## PDCD10, Programmed cell death protein 10, Homo sapiens (entries 1 to 298 of 894)

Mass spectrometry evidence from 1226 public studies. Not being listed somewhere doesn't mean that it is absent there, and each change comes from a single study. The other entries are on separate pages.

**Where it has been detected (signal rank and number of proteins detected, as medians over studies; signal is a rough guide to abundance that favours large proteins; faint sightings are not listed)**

- vertebra bone marrow [rank 170 of 5400 (1 study)]
- pelvis bone marrow [rank 220 of 5500 (1 study)]
- BJ-5ta cells [rank 440 of 6400 (1 study)]
- skull bone marrow [rank 360 of 4300 (1 study)]
- platelets [rank 370 of 3100 (7 studies, 280 to 1100)]
- SW1463 cells [rank 630 of 8600 (1 study)]
- stratum corneum [rank 480 of 3500 (1 study)]
- MFM223 and MDA-MB-231 cells [rank 690 of 6900 (1 study)]
- MDA-MB-415 cells [rank 560 of 4000 (1 study)]
- jejunal enteroids [rank 760 of 6700 (1 study)]
- lymphoma cell lines [rank 880 of 9100 (1 study)]
- AC16 cells [rank 750 of 6500 (2 studies, 150 to 1300)]
- hepatocyte-like cells [rank 530 of 3300 (1 study)]
- leukemic stem/progenitor cells [rank 850 of 7800 (1 study)]
- peripheral blood mononuclear cells [rank 740 of 5900 (5 studies, 310 to 1500)]
- buccal epithelial cells [rank 210 of 440 (1 study)]
- HMy2.C1R cells [rank 860 of 7700 (1 study)]
- blood platelets [rank 500 of 2600 (4 studies, 350 to 1100)]
- mobilized peripheral blood CD34+ cells [rank 900 of 8300 (1 study)]
- A2780 cells [rank 870 of 7300 (3 studies, 710 to 1200)]
- KM12SM cells [rank 840 of 6700 (1 study)]
- colon goblet cells [rank 850 of 6800 (1 study)]
- HEL cells [rank 770 of 5500 (1 study)]
- giant cell tumor of bone cells [rank 870 of 7000 (1 study)]
- CHME3 cells [rank 660 of 3800 (1 study)]
- H441 cells [rank 940 of 7700 (2 studies, 880 to 1000)]
- VL-17A cells [rank 840 of 6100 (1 study)]
- A431 cells [rank 860 of 6200 (4 studies, 540 to 1400)]
- KM12C cells [rank 910 of 6800 (1 study)]
- limbal epithelial stem cells [rank 720 of 4100 (1 study)]
- HEK293A cells [rank 740 of 4400 (1 study)]
- CD8+ CAR-T cells [rank 900 of 6400 (1 study)]
- rectal cancer [rank 720 of 4000 (1 study)]
- pheochromocytoma cells [rank 680 of 3600 (1 study)]
- trophectoderm-like cells [rank 1100 of 8600 (1 study)]
- jejunal mucosa [rank 920 of 6400 (1 study)]
- iPSC-derived dopaminergic neurons [rank 1100 of 8800 (1 study)]
- HCC1937 cells [rank 750 of 4100 (1 study)]
- intestinal organoid monolayers (Homo sapiens with microbial community) [rank 940 of 6300 (1 study)]
- 1321N1 cells [rank 1200 of 11000 (1 study)]
- pelvis [rank 870 of 5400 (1 study)]
- JHOC-5 cells [rank 980 of 6900 (2 studies, 800 to 1200)]
- jejunal enterocytes [rank 950 of 6200 (1 study)]
- OCI-Ly1 cells [rank 1100 of 7900 (1 study)]
- OKF6/TERT1 cells [rank 790 of 4100 (1 study)]
- medulloblastoma tumor [rank 1100 of 8300 (1 study)]
- IMR-90 cells [rank 1100 of 7500 (1 study)]
- AGS cells [rank 900 of 5300 (3 studies, 540 to 910)]
- QBI-293 cells [rank 1000 of 7000 (1 study)]
- SK-MEL-147 cells [rank 1100 of 8000 (1 study)]
- MEG-01 cells [rank 1100 of 7300 (2 studies, 940 to 1200)]
- pancreas [rank 990 of 6200 (3 studies, 920 to 3700)]
- blood neutrophils [rank 790 of 3900 (8 studies, middle half 760 to 910)]
- H4 neuroglioma cells [rank 740 of 3500 (1 study)]
- skin organoid epidermis [rank 1100 of 7100 (1 study)]
- skin dermal-epidermal junction [rank 390 of 920 (1 study)]
- cervical squamous cell carcinoma cells [rank 1000 of 6300 (1 study)]
- colorectal adenoma [rank 930 of 5200 (2 studies, 710 to 1200)]
- stem cell-derived islets [rank 890 of 4700 (1 study)]
- DU145 cells [rank 1000 of 6200 (2 studies, 980 to 1100)]
- trophoblast stem cells [rank 950 of 5200 (2 studies, 910 to 990)]
- MOLM-13 cells [rank 1000 of 5800 (3 studies, 900 to 1800)]
- H460 cells [rank 1100 of 6500 (1 study)]
- NT2 cells [rank 1000 of 6100 (2 studies, 930 to 1100)]
- chronic lymphocytic leukemia cells [rank 820 of 3800 (3 studies, 520 to 1000)]
- stem cell-derived cerebral organoids [rank 1000 of 5600 (1 study)]
- LPS141 cells [rank 1100 of 6600 (1 study)]
- Flp-In 293 cells [rank 1200 of 7700 (1 study)]
- CD4+CCR6+ T cells [rank 960 of 5000 (1 study)]
- T cells [rank 830 of 3700 (7 studies, 640 to 1100)]
- induced regulatory T cells [rank 800 of 3500 (1 study)]
- vertebra [rank 1000 of 5700 (1 study)]
- CD4+ T cells [rank 1200 of 7700 (3 studies, 960 to 2400)]
- NCI-H292 cells [rank 620 of 2000 (1 study)]
- osteosarcoma cells [rank 1200 of 7100 (1 study)]
- microglia [rank 1200 of 7200 (1 study)]
- SKOV3-IP1 cells [rank 1100 of 6300 (1 study)]
- BLM cells [rank 1200 of 7700 (1 study)]
- H292 cells [rank 570 of 1700 (1 study)]
- SW620 cells [rank 1100 of 6500 (5 studies, 640 to 2200)]
- HEK293 Flp-In cells [rank 1300 of 8400 (1 study)]
- naive T cells [rank 1000 of 5400 (1 study)]
- memory T cells [rank 1100 of 5500 (1 study)]
- MV4-11 cells [rank 1100 of 6300 (6 studies, 860 to 1800)]
- BT-20 cells [rank 1100 of 6000 (2 studies, 500 to 1700)]
- SW480 cells [rank 1200 of 6500 (9 studies, middle half 890 to 1800)]
- MM.1S cells [rank 1100 of 5600 (8 studies, middle half 990 to 1200)]
- HBEC3-KT cells [rank 980 of 4600 (1 study)]
- HL-60 cells [rank 1100 of 5400 (5 studies, 950 to 1600)]
- bone marrow [rank 900 of 3800 (2 studies, 890 to 910)]
- Panc-1 cells [rank 1100 of 5900 (7 studies, 810 to 2400)]
- activated CD4+ T cells [rank 860 of 3400 (1 study)]
- patient-derived tumoroids [rank 1200 of 6600 (1 study)]
- 143B cells [rank 980 of 4500 (1 study)]
- organotypic epidermis [rank 1200 of 6700 (1 study)]
- maternal-fetal contact region [rank 520 of 1200 (1 study)]
- T-ALL cells [rank 1300 of 7500 (1 study)]
- sputum [rank 700 of 2200 (2 studies, 640 to 770)]
- keratinocytes [rank 960 of 4100 (6 studies, 730 to 1600)]
- SD-1 cells [rank 1100 of 5700 (1 study)]
- 3D intestinal model [rank 500 of 1100 (1 study)]
- OPM-2 cells [rank 1400 of 8100 (1 study)]
- WM239A cells [rank 1300 of 7200 (1 study)]
- B cells [rank 820 of 2900 (3 studies, 560 to 2900)]
- Merkel cell carcinoma xenograft tumor (Homo sapiens with Mus musculus) [rank 1600 of 11000 (1 study)]
- CD4+ CAR-T cells [rank 1100 of 5100 (1 study)]
- Jurkat cells [rank 1200 of 6200 (17 studies, middle half 870 to 1800)]
- iPSC-derived cardiomyocyte differentiation culture [rank 1000 of 4400 (1 study)]
- SET-2 cells [rank 1200 of 5900 (1 study)]
- neutrophils [rank 830 of 2900 (5 studies, 430 to 920)]
- HT-29 cells [rank 1300 of 7100 (6 studies, 550 to 2000)]
- ChiPS4 cells [rank 960 of 3900 (1 study)]
- LS180 cells [rank 1600 of 11000 (1 study)]
- OE19 cells [rank 890 of 3200 (1 study)]
- N/TERT keratinocytes [rank 1100 of 4700 (1 study)]
- cardiac fibroblasts [rank 890 of 3200 (2 studies, 390 to 1400)]
- intestinal epithelial cell monolayers [rank 1200 of 5500 (1 study)]
- H1299 cells [rank 1400 of 7300 (3 studies, 350 to 1900)]
- HT-1080 cells [rank 1100 of 5000 (5 studies, 1000 to 1600)]
- HEL92.1.7 cells [rank 1200 of 5800 (1 study)]
- transplanted colon organoids [rank 1100 of 4700 (1 study)]
- lung alveoli [rank 670 of 1700 (1 study)]
- liver metastasis [rank 1400 of 7000 (1 study)]
- bile [rank 740 of 2000 (2 studies, 500 to 970)]
- HCT-15 cells [rank 1300 of 5900 (2 studies, 1100 to 1400)]
- HAP1 cells [rank 1400 of 7000 (12 studies, middle half 1300 to 1800)]
- monocytes [rank 890 of 3000 (3 studies, 790 to 1400)]
- MNT-1 cells [rank 1200 of 5800 (2 studies, 810 to 1700)]
- pancreatic cancer cell lines [rank 970 of 3500 (1 study)]
- embryo [rank 570 of 1200 (1 study)]
- induced hepatocytes [rank 1300 of 5900 (1 study)]
- BEAS-2B cells [rank 1200 of 5100 (2 studies, 1100 to 1300)]
- SaOS-2 cells [rank 1400 of 7000 (1 study)]
- kidney tubules [rank 1200 of 5000 (1 study)]
- SQ20B cells [rank 950 of 3200 (1 study)]
- enteroids [rank 1300 of 6300 (1 study)]
- occipital artery [rank 1100 of 4200 (1 study)]
- cholangiocytes [rank 1400 of 7500 (1 study)]
- bone marrow reticulocytes [rank 700 of 1700 (1 study)]
- MD55A3 cells [rank 1500 of 7700 (1 study)]
- mature scar [rank 630 of 1400 (1 study)]
- macrophages [rank 1000 of 3600 (2 studies, 620 to 1400)]
- hESC-derived organoids [rank 1400 of 7200 (1 study)]
- OVCAR-3 cells [rank 1400 of 7300 (3 studies, 1100 to 2900)]
- OV81.2 cells [rank 1400 of 7200 (1 study)]
- BT-474 cells [rank 1300 of 5800 (4 studies, 1100 to 2100)]
- KM12 cells [rank 1400 of 6700 (1 study)]
- K562 cells [rank 1300 of 5900 (21 studies, middle half 970 to 1400)]
- dermal microvascular endothelial cells [rank 1400 of 6700 (2 studies, 580 to 2200)]
- tear fluid [rank 890 of 2700 (6 studies, 370 to 1400)]
- VCaP cells [rank 1400 of 6300 (2 studies, 1300 to 1400)]
- T24 cells [rank 1100 of 4400 (4 studies, 980 to 1900)]
- UMRC-2 cells [rank 850 of 2400 (1 study)]
- brain organoids (Homo sapiens with Oropouche virus) [rank 1200 of 5200 (1 study)]
- osteoblasts [rank 1500 of 7100 (1 study)]
- epidermis [rank 860 of 2400 (2 studies, 810 to 910)]
- PEO1 cells [rank 1400 of 6300 (1 study)]
- Ramos cells [rank 1200 of 4500 (5 studies, 800 to 1200)]
- melanoma [rank 1500 of 7300 (3 studies, 720 to 2200)]
- retinal pigment epithelium [rank 1500 of 7100 (1 study)]
- LOUCY cells [rank 1100 of 3600 (1 study)]
- mature monocyte-derived dendritic cells [rank 1100 of 3800 (1 study)]
- A431/CCKBR cells [rank 1000 of 3500 (1 study)]
- CaOV3 cells [rank 1200 of 5000 (1 study)]
- gingival crevicular fluid (Homo sapiens with microbial community) [rank 880 of 2500 (1 study)]
- mural thrombus [rank 740 of 1700 (1 study)]
- PC-3 cells [rank 1400 of 5800 (10 studies, middle half 1000 to 1800)]
- gastric tumor tissue immune cells [rank 720 of 1600 (1 study)]
- ME-1 cells [rank 1400 of 5800 (1 study)]
- LUHMES cells [rank 1200 of 4700 (2 studies)]
- neural stem cells [rank 1600 of 8400 (2 studies, 1400 to 1800)]
- EGI-1 cells [rank 1400 of 5800 (1 study)]
- TT cells [rank 1600 of 8100 (1 study)]
- bone marrow plasma cells [rank 1400 of 5900 (1 study)]
- bile duct [rank 1200 of 4600 (1 study)]
- MKN45 cells [rank 890 of 2400 (1 study)]
- fibroblasts [rank 1400 of 5700 (6 studies, 1200 to 3200)]
- monocyte-derived mature dendritic cells [rank 1100 of 3900 (1 study)]
- blood [rank 1100 of 3400 (1 study)]
- skull [rank 1200 of 4200 (2 studies)]
- bronchial epithelial cells (Homo sapiens with Severe acute respiratory syndrome-related coronavirus) [rank 1300 of 5400 (1 study)]
- NCI-H660 cells [rank 1800 of 9500 (1 study)]
- lung adenocarcinoma cells [rank 1500 of 7100 (2 studies, 1100 to 2000)]
- pluripotent stem cells [rank 1400 of 5600 (1 study)]
- KM12L4a cells [rank 1400 of 5600 (1 study)]
- A375R cells [rank 1400 of 5600 (1 study)]
- mature monocyte-derived dendritic cells (Homo sapiens with human herpesvirus 1) [rank 1100 of 3800 (1 study)]
- esophagus [rank 1200 of 4600 (4 studies, 640 to 1800)]
- HaCaT cells [rank 1200 of 3900 (7 studies, 790 to 2400)]
- gingival fibroblasts (Homo sapiens with Human alphaherpesvirus 1) [rank 1300 of 5200 (1 study)]
- SK-OV-3 cells [rank 1200 of 3900 (5 studies, 600 to 2700)]
- prostate cancer organoids [rank 1600 of 7100 (1 study)]
- LP-1 cells [rank 1700 of 8100 (1 study)]
- MelJuSo cells [rank 1300 of 5000 (2 studies, 570 to 2100)]
- endothelial colony forming cells [rank 1700 of 8300 (1 study)]
- U1 cells (Homo sapiens with Human immunodeficiency virus 1) [rank 1500 of 6400 (1 study)]
- OVSAHO cells [rank 1300 of 5000 (1 study)]
- RERF-LC-KJ cells [rank 1100 of 3300 (1 study)]
- EA.hy926 cells [rank 1700 of 7900 (2 studies, 1600 to 1700)]
- bronchial epithelial cells (Homo sapiens with Severe acute respiratory syndrome coronavirus 2) [rank 1400 of 5400 (1 study)]
- Calu-3 cells (Homo sapiens with Severe acute respiratory syndrome coronavirus 2) [rank 1600 of 7400 (4 studies, 650 to 1700)]
- epidermal keratinocytes [rank 1100 of 3400 (2 studies)]
- hepatic progenitor cells [rank 1100 of 3400 (1 study)]
- MCF10A cells [rank 1300 of 4500 (10 studies, middle half 1200 to 1500)]
- induced pluripotent stem cells [rank 1600 of 7200 (19 studies, middle half 1500 to 2200)]
- THP-1 cells [rank 1400 of 5500 (14 studies, middle half 1300 to 2000)]
- KYSE-270 cells [rank 1700 of 8300 (1 study)]
- CD8+ T cells [rank 970 of 2600 (3 studies, 670 to 1200)]
- HFF-1 cells [rank 1300 of 4700 (4 studies, 1100 to 1600)]
- reticulocytes [rank 650 of 1200 (1 study)]
- kidney tubular epithelial cells [rank 1800 of 9200 (1 study)]
- AMO-1 cells [rank 1400 of 5300 (1 study)]
- LX-2 cells [rank 1600 of 7300 (2 studies, 1200 to 2100)]
- AsPC-1 cells [rank 1200 of 4000 (3 studies, 1100 to 1400)]
- monocyte-derived mature dendritic cells (Homo sapiens with Human alphaherpesvirus 1) [rank 1200 of 3900 (1 study)]
- CD3+ T cells [rank 1100 of 3100 (1 study)]
- conventional CD4+ T cells [rank 1100 of 3000 (1 study)]
- A549 cells (Homo sapiens with Influenza A virus) [rank 1600 of 7100 (4 studies, 1300 to 4600)]
- naive B cells [rank 1100 of 3300 (2 studies, 720 to 1500)]
- iPSC-derived macrophages [rank 1300 of 4500 (4 studies, 1100 to 2200)]
- SEM cells [rank 1700 of 8100 (1 study)]
- SU.86.86 cells [rank 1700 of 7900 (1 study)]
- MDA-MB-436 cells [rank 780 of 1600 (1 study)]
- KG-1a cells [rank 1500 of 6000 (1 study)]
- OECM-1 cells [rank 1600 of 6700 (1 study)]
- RPMI-8226 cells [rank 1500 of 6200 (2 studies, 1000 to 2000)]
- mesangial cells [rank 1600 of 6800 (1 study)]
- HK-2 cells (Homo sapiens with Severe acute respiratory syndrome coronavirus 2) [rank 1300 of 4300 (1 study)]
- mature monocyte-derived dendritic cells (Homo sapiens with human herpesvirus 2) [rank 1200 of 3800 (1 study)]
- JJN-3 cells [rank 1800 of 8400 (1 study)]
- PANC-1 and stellate cell co-culture [rank 920 of 2200 (1 study)]
- Caco-2 cells [rank 1400 of 4900 (6 studies, 640 to 3200)]
- Mono-Mac-6 cells [rank 1500 of 6000 (1 study)]
- SKM-1 cells [rank 1500 of 6000 (1 study)]
- exocrine pancreas [rank 1500 of 5800 (2 studies, 1300 to 1700)]
- regulatory T cells [rank 1100 of 3100 (1 study)]
- SK-MEL-2 cells [rank 1600 of 6600 (1 study)]
- iPSC-derived microglia [rank 1400 of 4800 (4 studies, 1000 to 1600)]
- MCF-7 cells [rank 1300 of 4600 (31 studies, middle half 1100 to 1600)]
- articular chondrocytes [rank 1700 of 7200 (1 study)]
- hematopoietic stem cells [rank 1200 of 3500 (1 study)]
- teratoma [rank 1200 of 3400 (1 study)]
- HFE145 cells [rank 970 of 2400 (1 study)]
- LM3 cells [rank 1400 of 5300 (1 study)]
- MM6 cells [rank 1500 of 5900 (1 study)]
- MIA PaCa-2 cells [rank 1500 of 5600 (10 studies, middle half 1300 to 1700)]
- HUVEC-CS cells [rank 1500 of 5900 (1 study)]
- HMEC-1 cells [rank 1200 of 3300 (1 study)]
- bone marrow mesenchymal stem cells [rank 1500 of 5500 (2 studies, 1300 to 1700)]
- HLE-B3 cells [rank 1400 of 4600 (1 study)]
- KG-1 cells [rank 1600 of 6000 (1 study)]
- COR-L24 cells [rank 1900 of 8500 (1 study)]
- MDA-MB-468 cells [rank 1500 of 5600 (5 studies, 950 to 2300)]
- ocular surface [rank 800 of 1600 (1 study)]
- HepAD38 cells [rank 1300 of 4400 (1 study)]
- UM-UC-3 cells [rank 1400 of 5200 (1 study)]
- DAOY cells [rank 1600 of 5900 (2 studies, 880 to 2200)]
- monocyte-derived macrophages [rank 1400 of 5000 (8 studies, middle half 1300 to 1600)]
- monocyte-derived mature dendritic cells (Homo sapiens with Human alphaherpesvirus 2) [rank 1300 of 3900 (1 study)]
- U251 cells [rank 1500 of 5400 (3 studies, 1100 to 2200)]
- skin-derived mast cells [rank 1300 of 4100 (1 study)]
- 3D intestinal model (Homo sapiens with Entamoeba histolytica) [rank 720 of 1200 (1 study)]
- SiHa cells (Homo sapiens with Human papillomavirus type 16) [rank 1300 of 3900 (1 study)]
- SNU-387 cells [rank 1600 of 6300 (2 studies, 1200 to 2000)]
- Calu-3 cells [rank 1800 of 7400 (2 studies, 1600 to 1900)]
- KURAMOCHI cells [rank 1500 of 5100 (1 study)]
- A375 cells [rank 1600 of 5900 (14 studies, middle half 1300 to 2100)]
- T-REx-293 cells [rank 1700 of 7100 (2 studies, 1700 to 1800)]
- intestine [rank 1000 of 2400 (2 studies, 620 to 1400)]
- epidermis of skin equivalent [rank 1200 of 3700 (1 study)]
- urinary bladder [rank 1400 of 4600 (1 study)]
- subcutaneous adipose tissue [rank 1400 of 4800 (2 studies, 1200 to 1600)]
- A549-ACE2 cells (Homo sapiens with Severe acute respiratory syndrome coronavirus 2) [rank 1600 of 5700 (3 studies, 1100 to 1700)]
- KCNR cells [rank 1900 of 8700 (1 study)]
- HUVEC [rank 1700 of 6300 (6 studies, 900 to 2500)]
- Caco-2 cells (Homo sapiens with Severe acute respiratory syndrome coronavirus 2) [rank 1500 of 5100 (4 studies, 1400 to 1600)]
- RCC4 cells [rank 1700 of 6300 (1 study)]
- TEX cells [rank 1700 of 6800 (1 study)]
- LS1034 cells [rank 1900 of 7900 (1 study)]
- Capan-2 cells [rank 1000 of 2400 (3 studies, 920 to 1100)]
- PL-21 cells [rank 1600 of 5700 (1 study)]
- H9 embryonic stem cells [rank 1400 of 4600 (1 study)]
- PNT1A cells [rank 1500 of 5300 (1 study)]
- tumor pericytes [rank 1600 of 5600 (1 study)]
- HPB-ALL cells [rank 1200 of 3200 (1 study)]
- iPSC-derived endothelial cells [rank 1700 of 6700 (1 study)]
- Purkinje cells [rank 1200 of 3400 (1 study)]
- CCRF-CEM cells [rank 1300 of 3600 (1 study)]
- medulloblastoma [rank 1900 of 7700 (2 studies, 1100 to 2700)]
- A549-ACE2 cells [rank 1600 of 5700 (3 studies, 1300 to 1800)]
- HEK293 cells [rank 1600 of 5700 (48 studies, middle half 1100 to 2200)]
- pancreatic ductal adenocarcinoma cells [rank 820 of 1400 (1 study)]
- HEK293T cells [rank 1600 of 5400 (43 studies, middle half 1200 to 2300)]
- UT-7 cells [rank 1600 of 5900 (1 study)]
- HSB-2 cells [rank 1200 of 3300 (1 study)]
- HPNE cells [rank 1500 of 4900 (1 study)]
- imBMEP-A cells [rank 1300 of 3500 (1 study)]
- P12-ICHIKAWA cells [rank 1300 of 3300 (1 study)]